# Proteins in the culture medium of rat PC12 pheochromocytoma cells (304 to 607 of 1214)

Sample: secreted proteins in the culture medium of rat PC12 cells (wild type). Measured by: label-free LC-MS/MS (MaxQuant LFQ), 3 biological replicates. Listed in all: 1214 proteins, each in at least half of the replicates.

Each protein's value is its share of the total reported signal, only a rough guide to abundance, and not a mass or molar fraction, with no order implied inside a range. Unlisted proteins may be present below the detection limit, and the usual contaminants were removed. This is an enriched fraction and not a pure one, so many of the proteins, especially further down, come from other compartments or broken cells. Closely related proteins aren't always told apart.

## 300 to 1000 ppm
• Acat1
• Ahcy
• Akr1a1
• Alcam
• Aldh9a1
• Apex1
• Arpc1b
• Atp2a2
• Atp5me
• Atp5pd
• Cacna2d1
• Camk2d
• Cgref1
• Clstn3
• Copb1
• Dlat
• Dnm1
• Dnm1l
• Eef1d
• Ehd1
• Ezr
• Flot1
• Gsto1
• Hadha
• Hnrnpa1
• Hnrnpl
• Hnrnpm
• Impa1
• Impact
• Isoc1
• Jup
• Me1
• Mvp
• Nedd8
• Nucb2
• Ogdh
• Olfm1
• Pam
• Phb1
• Pls3
• Ppib
• Ppp1ca
• Prdx5
• Prkar1a
• Psma4
• Psma7
• Psmc2
• Psmc5
• Psmd1
• Psmd2
• Psme1
• Pura
• Pygb
• Rab7a
• Rap1b
• Rcn2
• Rhoa
• Rpl14
• Rpl18a
• Rpl30
• Rpl7a
• Rplp0
• Rps14
• Septin2
• Slc16a1
• Slc2a3
• Slc7a5
• Stx1a
• Sub1
• Syncrip
• Tagln3
• Tgfb1
• Trim28
• Ube2v2
• Uchl3
• Uqcrc1
• Uqcrc2
• Uqcrfs1
• Vdac3

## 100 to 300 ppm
• Aacs
• Aars1
• Acaca
• Acadl
• Acot7
• Acox1
• Acsl4
• Actr1a
• Actr2
• Adm
• Aldh2
• Aldh3a2
• Aldoc
• Ap2a2
• Ap2m1
• Apeh
• Arcn1
• Arpc2
• Asah1
• Asns
• Ass1
• Atp1b3
• Atp2b4
• Atp5f1c
• Atp5pb
• Atp5po
• Atp6v1e1
• Banf1
• C1qtnf1
• Cadps
• Calu
• Cand1
• Capn1
• Capns1
• Capza1
• Capzb
• Cast
• Cd81
• Cd9
• Cdc42
• Cltb
• Cndp2
• Copb2
• Copg1
• Cotl1
• Cox4i2
• Cox5b
• Cp
• Cpe
• Cpq
• Cpt1a
• Cr1l
• Crmp1
• Cstb
• Cyb5b
• Cyb5r3
• Dbnl
• Dctn1
• Ddah2
• Ddb1
• Ddost
• Ddt
• Dnaja2
• Eci1
• Eif2s1
• Eif2s3/Eif2s3y
• Eif3a
• Eif3b
• Eif3c
• Elavl4
• Eml2
• Epdr1
• Ero1a
• Erp29
• Etfb
• Fh
• Flnc
• Fxr1
• Gars1
• Glrx3
• Gpc1
• Gpd1
• Grb2
• Gsr
• Gsta4
• Gstp1
• Hadhb
• Hdgfl3
• Hdlbp
• Hexa
• Hmga1
• Hmgb2
• Hsd17b4
• Hspa13
• Idh3B
• Idh3g
• Immt
• Isyna1
• Klc1
• Kpnb1
• Lamp1
• Letm1
• Lgmn
• Lmnb1
• Lnpep
• Lonp1
• Lrpprc
• Macroh2a1
• Man2a1
• Mapk3
• Matr3
• Mri1
• Mthfd1
• Myadm
• Myo1c
• Nap1l4
• Napa
• Ndufs1
• Nedd4
• Nenf
• Nfasc
• Ngfr
• Nherf1
• Nono
• Nrn1
• Nrxn1
• Nucks1
• Nudc
• Otub1
• P56571 – ES1 protein homolog, mitochondrial
• Pa2g4
• Pafah1b3
• Pcbd1
• Pdcd6ip
• Pdha1
• Pdia4
• Pdia6
• Pfkl
• Pfkp
• Pgd
• Pgls
• Pgm1
• Pgrmc1
• Phb2
• Pir
• Plcb4
• Plod3
• Ppid
• Ppme1
• Ppp2r2a
• Prdx3
• Prepl
• Prkar2a
• Prmt1
• Prnp
• Prpsap1
• Psmb1
• Psmb7
• Psmc1
• Psmc3
• Psmc4
• Psmd11
• Psmd13
• Ptges3
• Ptgfrn
• Ptms
• Ptprf
• Ptprs
• Purb
• Qdpr
• Qsox1
• Rab14
• Rab2a
• Rab5a
• Rabep1
• Rars1
• Rbbp7
• Ret
• Rpl10
• Rpl10a
• Rpl11
• Rpl13
• Rpl17
• Rpl23
• Rpl3
• Rpl32
• Rpl4
• Rpl5
• Rpl7
• Rpl8
• Rplp2
• Rps16
• Rps17
• Rps18
• Rps25
• Rps26
• Rps27l
• Rps28
• Rps4x
• Rps7
• Rps9
• Rtn3
• Ruvbl1
• S100a10
• Scg5
• Sdcbp
• Sdha
• Septin11
• Septin5
• Slc25a1
• Slc29a1
• Slk
• Sod2
• Sqstm1
• Srsf6
• Stmn1
• Syt1
• Tbca
• Thop1
• Tmsb4x
• Tpm1
• Tuba1a/Tuba3a
• Unc5c
• Uqcrh
• Xpo1